== ZEAMMB73_Zm00001d039940, Helicase protein MOM1 in Zea mays ==

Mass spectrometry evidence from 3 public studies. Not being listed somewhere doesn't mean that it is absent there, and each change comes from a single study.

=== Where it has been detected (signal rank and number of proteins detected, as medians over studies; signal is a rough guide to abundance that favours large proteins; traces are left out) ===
- leaf [#610 of 1700 (1 study)]
- embryo [#910 of 1400 (1 study)]
- root [#1500 of 2100 (1 study)]

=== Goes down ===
- water stress vs well-watered, in leaves of drought-sensitive popcorn inbred line L61 (Zea mays var. everta): 2.3× (n=3)